## Kiaa0319l (KIAA0319 like), Rattus norvegicus

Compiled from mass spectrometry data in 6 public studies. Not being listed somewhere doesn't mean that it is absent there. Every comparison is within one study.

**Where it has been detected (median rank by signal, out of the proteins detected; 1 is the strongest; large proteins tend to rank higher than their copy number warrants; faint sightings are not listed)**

urine: no. 660 of 1900 (1 study)
INS-1E cells: no. 3800 of 10000 (1 study)
frontal cortex: no. 3300 of 6700 (1 study)
kidney tubules: no. 4100 of 5900 (1 study)
glomerulus: no. 4300 of 6200 (1 study)
hippocampus: no. 5100 of 8500 (2 studies, 4600 to 5600)

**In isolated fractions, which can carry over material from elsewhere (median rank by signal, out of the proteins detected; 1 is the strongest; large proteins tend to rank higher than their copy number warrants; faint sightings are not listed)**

INS-1E cells, membranes: no. 2300 of 9300 (1 study)

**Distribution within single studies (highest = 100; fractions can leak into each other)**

fractions of INS-1E cells: membranes 100, nucleus 61, whole 51, cytoplasm 12

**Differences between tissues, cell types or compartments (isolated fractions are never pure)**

cytoplasm vs total lysate, in Rattus norvegicus INS-1E cells: 6.4-fold lower (n=3)
membrane fraction vs total lysate, in Rattus norvegicus INS-1E cells: 1.6-fold higher (n=3)